## XAB2 (Pre-mRNA-splicing factor SYF1) in Homo sapiens (entries 1 to 230 of 690)

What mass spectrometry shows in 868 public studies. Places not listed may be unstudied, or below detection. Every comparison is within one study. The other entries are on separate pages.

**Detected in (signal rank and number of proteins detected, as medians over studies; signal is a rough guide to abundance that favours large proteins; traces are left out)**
• LGG275 astrocytoma cells; no. 360 of 5300 (1 study)
• cervical squamous cell carcinoma cells; no. 480 of 6300 (1 study)
• TEX cells; no. 590 of 6800 (1 study)
• fibroblasts (Homo sapiens with Human betaherpesvirus 5); no. 700 of 6900 (1 study)
• tumor pericytes; no. 640 of 5600 (1 study)
• cultured breast cell line; no. 750 of 6900 (1 study)
• lymphoma cell lines; no. 910 of 9100 (1 study)
• CHME3 cells; no. 590 of 3800 (1 study)
• Flp-In T-REx 293 cells; no. 870 of 8300 (1 study)
• NALM-6 cells; no. 880 of 8100 (1 study)
• KBM-7 cells; no. 870 of 7500 (1 study)
• Burkitt lymphoma tumor; no. 720 of 4900 (1 study)
• Hep3B2.1-7 cells; no. 850 of 6600 (1 study)
• SCC13 cells; no. 720 of 4400 (1 study)
• TIG-3 cells; no. 940 of 6700 (1 study)
• KYSE-270 cells; no. 1100 of 8300 (1 study)
• SNU-423 cells; no. 960 of 6600 (1 study)
• LM2 cells; no. 1000 of 7400 (1 study)
• VM-Cub-1 cells; no. 600 of 2400 (1 study)
• HFFF-TERT fibroblasts (Homo sapiens with human cytomegalovirus); no. 940 of 5800 (1 study)
• NCI-H1568 cells; no. 1100 of 7200 (1 study)
• giant cell tumor of bone cells; no. 1100 of 7000 (1 study)
• Merkel cell carcinoma xenograft tumor (Homo sapiens with Mus musculus); no. 1400 of 11000 (1 study)
• medulloblastoma tumor; no. 1200 of 8300 (1 study)
• SNU-C5 cells (Homo sapiens with Escherichia coli); no. 1300 of 9100 (1 study)
• skin-derived mast cells; no. 860 of 4100 (1 study)
• LS180 cells; no. 1400 of 11000 (1 study)
• JJN-3 cells; no. 1300 of 8400 (1 study)
• neuroblastoma cells; no. 850 of 3800 (1 study)
• osteosarcoma cells; no. 1200 of 7100 (1 study)
• naive pluripotent stem cells; no. 910 of 4300 (1 study)
• iPSC-derived neuronal cells; no. 1200 of 7600 (1 study)
• HL-60 cells; no. 1100 of 5500 (4 studies, 550 to 1900)
• T-ALL cells; no. 1000 of 4800 (2 studies, 700 to 1300)
• RC-K8 cells; no. 1300 of 7800 (1 study)
• MEL202 R625G-DEG cells; no. 1300 of 7900 (1 study)
• acute myeloid leukemia cells; no. 970 of 4300 (1 study)
• cultured cancer cells; no. 1400 of 8300 (1 study)
• CD4+ CAR-T cells; no. 1100 of 5100 (1 study)
• SNU-C5 cells; no. 1300 of 8000 (1 study)
• SK-N-BE(2) cells (Homo sapiens with Human alphaherpesvirus 3); no. 1100 of 5600 (1 study)
• 1411H cells; no. 690 of 2100 (1 study)
• OV231 cells; no. 1300 of 7200 (1 study)
• iPSC-derived neural cells; no. 1400 of 8300 (1 study)
• LNCaP AI cells; no. 1300 of 6700 (1 study)
• RH36 cells; no. 1000 of 4300 (1 study)
• MOLT-4 cells; no. 1200 of 5600 (2 studies, 810 to 1500)
• A549 cells (Homo sapiens with Human adenovirus C serotype 5); no. 1200 of 5600 (1 study)
• pancreatic cancer cells; no. 1200 of 6300 (3 studies, 300 to 2500)
• BT-549 cells; no. 1300 of 7000 (3 studies, 1100 to 2600)
• JeKo-1 cells; no. 1200 of 5500 (1 study)
• NBL-S cells; no. 990 of 3900 (1 study)
• NLF cells; no. 950 of 3600 (1 study)
• embryoid bodies; no. 1400 of 7200 (1 study)
• OCI-Ly1 cells; no. 1400 of 7900 (1 study)
• PEO1 cells; no. 1300 of 6300 (1 study)
• 1BR3-hTERT cells; no. 1400 of 7400 (1 study)
• OCI-AML2 cells; no. 1200 of 5200 (2 studies, 790 to 1600)
• iPSC-derived midbrain progenitor cells; no. 1400 of 6700 (1 study)
• ovarian clear cell carcinoma cells; no. 1300 of 6100 (1 study)
• HFFF2 cells (Homo sapiens with Human betaherpesvirus 5); no. 1400 of 6800 (1 study)
• Huh7 cells (Homo sapiens with SARS coronavirus); no. 1400 of 6500 (1 study)
• SK-N-BE(2) cells; no. 1400 of 6600 (2 studies, 1000 to 1800)
• fibroblasts; no. 1500 of 7300 (3 studies, 1400 to 1800)
• Ewing sarcoma cells; no. 1500 of 7300 (1 study)
• UT-7 cells; no. 1300 of 5900 (1 study)
• peripheral blood AML blasts; no. 1300 of 5500 (1 study)
• LS1034 cells; no. 1600 of 7900 (1 study)
• CD34+ hematopoietic stem/progenitor cells; no. 1500 of 7000 (1 study)
• SH-SY5Y cells; no. 1500 of 7500 (13 studies, middle half 1400 to 2300)
• PLB-985 cells; no. 1400 of 5900 (1 study)
• OVCAR-8 cells; no. 1400 of 6300 (2 studies, 1300 to 1500)
• THP-1 cells (Homo sapiens with Semliki Forest virus); no. 1300 of 4900 (1 study)
• GSC456 glioblastoma stem cells; no. 1500 of 7000 (1 study)
• KG-1 cells; no. 1400 of 6000 (1 study)
• NB4 cells; no. 1300 of 4900 (2 studies, 1100 to 1500)
• T24 cells; no. 1400 of 5700 (3 studies, 1100 to 3700)
• K029A cells; no. 1500 of 6600 (1 study)
• SK-MEL-28 cells; no. 1900 of 11000 (1 study)
• SU.86.86 cells; no. 1600 of 7900 (1 study)
• MAST109 cells; no. 1700 of 8700 (1 study)
• cancer cell lines; no. 1500 of 6900 (2 studies, 1400 to 1700)
• ML-2 cells; no. 1400 of 5800 (1 study)
• COR-L24 cells; no. 1700 of 8500 (1 study)
• N/TERT-1 keratinocytes; no. 1500 of 6900 (1 study)
• head and neck squamous cell carcinoma tumor; no. 1800 of 9200 (1 study)
• Panc 10.05 cells; no. 1400 of 5500 (1 study)
• KG-1a cells; no. 1400 of 6000 (1 study)
• HBLAK cells; no. 920 of 2400 (1 study)
• SF188 cells; no. 980 of 2800 (1 study)
• GP2d cells; no. 1500 of 6200 (1 study)
• medulloblastoma; no. 1600 of 7700 (2 studies, 1200 to 2100)
• 451Lu cells; no. 1200 of 4000 (1 study)
• MM6 cells; no. 1400 of 5900 (1 study)
• iPSC-derived cardioids; no. 1300 of 4600 (1 study)
• 1321N1 cells; no. 2000 of 11000 (1 study)
• HSMM-C3 cells; no. 1200 of 4100 (1 study)
• SET-2 cells; no. 1500 of 5900 (1 study)
• Huh7 cells (Homo sapiens with MERS coronavirus); no. 1600 of 6900 (1 study)
• BT-20 cells; no. 1700 of 8100 (1 study)
• MDA-MB-231-LM2 cells; no. 1400 of 5600 (1 study)
• SUM159PT cells; no. 1400 of 5600 (5 studies, 1300 to 2800)
• Mono-Mac-6 cells; no. 1500 of 6000 (1 study)
• HFFF-TERT fibroblasts (Homo sapiens with Human betaherpesvirus 5); no. 1600 of 7000 (2 studies, 1500 to 1800)
• skin tumor; no. 1600 of 6500 (1 study)
• OCI-AML3 cells; no. 1400 of 5200 (2 studies, 1100 to 1700)
• Mast97 cells; no. 1800 of 8700 (1 study)
• OCI-AML5 cells; no. 1500 of 5900 (1 study)
• OECM-1 cells; no. 1600 of 6700 (1 study)
• SIG-M5 cells; no. 1500 of 5800 (1 study)
• PSN1 cells; no. 1800 of 8900 (1 study)
• stem cell-derived cerebral organoids; no. 1500 of 5600 (1 study)
• RCC4 cells; no. 1600 of 6300 (1 study)
• OV81.2 cells; no. 1700 of 7200 (1 study)
• RKO cells; no. 1500 of 5600 (8 studies, middle half 1200 to 1900)
• NCI-H929 cells; no. 1800 of 8500 (1 study)
• C-28/I2 cells; no. 1200 of 3800 (1 study)
• PL-21 cells; no. 1500 of 5700 (1 study)
• 22Rv1 cells; no. 1500 of 6000 (5 studies, 680 to 2400)
• Flp-In 293 cells; no. 1700 of 7700 (1 study)
• U937 cells; no. 1500 of 5800 (5 studies, 1100 to 1700)
• MCF7 and T47D cells; no. 1700 of 7400 (1 study)
• iPSC-derived cardiac cells; no. 1600 of 6800 (1 study)
• HMC3 cells; no. 1800 of 8100 (2 studies, 1400 to 2200)
• bone marrow mesenchymal stem cells; no. 1500 of 5500 (2 studies, 1300 to 1600)
• MDA-MB-468 cells; no. 1600 of 6200 (4 studies, 1300 to 2100)
• IMR-90 cells; no. 1700 of 7500 (1 study)
• HEL92.1.7 cells; no. 1500 of 5800 (1 study)
• EOL-1 cells; no. 1500 of 5900 (1 study)
• KCNR cells; no. 1900 of 8700 (1 study)
• MIA PaCa-2 cells; no. 1600 of 6100 (8 studies, middle half 1200 to 2000)
• ME-1 cells; no. 1600 of 5800 (1 study)
• peripheral blood leukemia cells; no. 1600 of 5600 (3 studies, 1400 to 1900)
• fibroblasts (Homo sapiens with Murine respirovirus); no. 1800 of 7300 (1 study)
• 293T cells (Homo sapiens with Severe acute respiratory syndrome coronavirus 2); no. 1800 of 7600 (1 study)
• A431 cells; no. 1900 of 7900 (3 studies, 1900 to 2100)
• lung; no. 2100 of 9800 (2 studies, 1200 to 2900)
• THP-1 cells; no. 1600 of 5500 (14 studies, middle half 1300 to 2000)
• MDA-MB-435 cells; no. 950 of 2000 (1 study)
• CD4+CCR6+ T cells; no. 1500 of 5000 (1 study)
• CD4+ T cells; no. 1500 of 5200 (4 studies, 950 to 2100)
• embryonic stem cells; no. 1800 of 7100 (6 studies, 1400 to 4300)
• SD-1 cells; no. 1600 of 5700 (1 study)
• SW1990 cells; no. 1800 of 7000 (1 study)
• urothelial tumoroids; no. 1300 of 3800 (1 study)
• gastric cancer cell lines; no. 1900 of 7500 (1 study)
• Huh7 cells (Homo sapiens with Severe acute respiratory syndrome coronavirus 2); no. 1900 of 7600 (1 study)
• 293T cells; no. 1900 of 7600 (1 study)
• HT-1080 cells; no. 1700 of 6200 (4 studies, 1100 to 2600)
• A673 cells; no. 1700 of 5900 (2 studies, 1200 to 2100)
• SW480 and SW620 cells; no. 1300 of 3700 (1 study)
• MM.1S cells; no. 1700 of 5900 (7 studies, 840 to 2800)
• MKL-1 cells (Homo sapiens with Merkel cell polyomavirus); no. 1400 of 3900 (1 study)
• HAP1 cells; no. 1900 of 7000 (12 studies, middle half 1200 to 2100)
• U1 cells (Homo sapiens with Human immunodeficiency virus 1); no. 1800 of 6400 (1 study)
• memory T cells; no. 1700 of 5500 (1 study)
• TT cells; no. 2000 of 8100 (1 study)
• SKM-1 cells; no. 1700 of 6000 (1 study)
• WaGa cells (Homo sapiens with Merkel cell polyomavirus); no. 1500 of 4200 (1 study)
• cardiac organoids; no. 1600 of 5000 (2 studies, 1400 to 1700)
• A-498 cells; no. 1900 of 7400 (1 study)
• ARPE-19 cells; no. 2100 of 8300 (1 study)
• Jurkat cells; no. 1800 of 6200 (17 studies, middle half 1400 to 2000)
• D283 Med cells; no. 2300 of 9600 (1 study)
• U2OS cells; no. 1800 of 6400 (15 studies, middle half 1400 to 2500)
• T-REx-293 cells; no. 2000 of 7100 (2 studies, 1800 to 2100)
• A549 cells (Homo sapiens with Simian adenovirus Y25 with Severe acute respiratory syndrome coronavirus 2); no. 1900 of 6400 (1 study)
• VL-17A cells; no. 1800 of 6100 (1 study)
• MD55A3 cells; no. 2000 of 7700 (1 study)
• SKOV3-IP1 cells; no. 1900 of 6300 (1 study)
• naive T cells; no. 1700 of 5400 (1 study)
• anterior lens capsule; no. 1700 of 5500 (1 study)
• SCaBER cells; no. 1700 of 5400 (1 study)
• SK-MEL-147 cells; no. 2100 of 8000 (1 study)
• renal proximal tubular epithelial cells (Homo sapiens with BK polyomavirus); no. 2100 of 7500 (1 study)
• PeTa cells; no. 1400 of 3700 (1 study)
• osteoblasts; no. 2000 of 7100 (1 study)
• Calu-3 cells (Homo sapiens with Severe acute respiratory syndrome coronavirus 2); no. 2100 of 7400 (3 studies, 1900 to 3600)
• pancreatic neuroendocrine neoplasm; no. 2000 of 7000 (1 study)
• proximal tubular epithelial cells; no. 1900 of 6400 (1 study)
• stem cell-derived islets; no. 1600 of 4700 (1 study)
• neural progenitor cells; no. 2100 of 7300 (3 studies, 1000 to 2100)
• patient-derived tumoroids; no. 2000 of 6600 (1 study)
• Huh7 cells; no. 2100 of 7400 (9 studies, middle half 2000 to 2500)
• HEK293 cells; no. 2000 of 6800 (37 studies, middle half 1700 to 2400)
• renal proximal tubular epithelial cells; no. 2100 of 7500 (1 study)
• KM12 cells; no. 1800 of 5500 (2 studies, 1100 to 2500)
• induced pluripotent stem cells; no. 2200 of 7700 (15 studies, middle half 1700 to 2600)
• prostate cancer cells; no. 2300 of 8400 (2 studies, 1500 to 3000)
• pleura; no. 1900 of 5500 (1 study)
• A549-hACE2 cells (Homo sapiens with Severe acute respiratory syndrome coronavirus 2); no. 2000 of 6700 (1 study)
• breast tumor; no. 1700 of 4700 (4 studies, 1300 to 2900)
• DAOY cells; no. 1900 of 5900 (2 studies, 1600 to 2300)
• HLE-B3 cells; no. 1700 of 4600 (1 study)
• CD34+ bone marrow cells; no. 1600 of 4100 (1 study)
• A549-hACE2 cells; no. 2100 of 6700 (1 study)
• BLM cells; no. 2200 of 7700 (1 study)
• HCCLM3 cells; no. 1900 of 5800 (1 study)
• SeAx cells; no. 1500 of 3500 (1 study)
• KM12L4a cells; no. 1900 of 5600 (1 study)
• CD8+ CAR-T cells; no. 2000 of 6400 (1 study)
• GAMG cells; no. 2100 of 7000 (2 studies, 2000 to 2200)
• NCI-H1975 cells; no. 2300 of 7900 (1 study)
• trophectoderm-like cells; no. 2400 of 8600 (1 study)
• glioma stem cells; no. 2400 of 8500 (2 studies, 2000 to 2700)
• NCI-H23 cells; no. 2000 of 6100 (2 studies, 1500 to 2400)
• RT-112 cells; no. 1300 of 2600 (1 study)
• SiHa cells (Homo sapiens with Human papillomavirus type 16); no. 1600 of 3900 (1 study)
• dermal microvascular endothelial cells; no. 2100 of 6700 (2 studies, 2000 to 2200)
• 143B cells; no. 1700 of 4500 (1 study)
• U-87 MG cells; no. 2200 of 7400 (3 studies, 910 to 2600)
• monocytes (Homo sapiens with Zika virus); no. 1400 of 2800 (1 study)
• Kasumi-1 cells; no. 1700 of 4500 (3 studies, 1600 to 2200)
• H441 cells; no. 2300 of 7700 (2 studies, 1800 to 2700)
• HaCaT cells; no. 2200 of 7100 (4 studies, 1600 to 3200)
• Ramos cells; no. 2100 of 6600 (3 studies, 1900 to 2100)
• MOLM-13 cells; no. 1800 of 4800 (4 studies, 1300 to 3500)
• K562 cells; no. 2200 of 6900 (17 studies, middle half 1300 to 2700)
• H1299 cells; no. 2200 of 7300 (3 studies, 1500 to 3000)
• HEK293 Flp-In cells; no. 2400 of 8400 (1 study)
• SW620 cells; no. 2100 of 6700 (4 studies, 1300 to 2900)
• RS4;11 cells; no. 2000 of 5800 (1 study)
• VCaP cells; no. 2100 of 6300 (2 studies, 1300 to 2800)
• NB1 cells; no. 2400 of 8300 (2 studies, 1100 to 3700)
• NCI-H660 cells; no. 2600 of 9500 (1 study)
• A549 cells (Homo sapiens with Influenza A virus); no. 2200 of 7100 (4 studies, 2000 to 3200)
• HFFF2 cells; no. 2200 of 6700 (1 study)
• liver sinusoidal endothelial cells; no. 2200 of 6800 (1 study)
• LM3 cells; no. 1900 of 5300 (1 study)
• MUTZ-3 cells; no. 1700 of 4200 (1 study)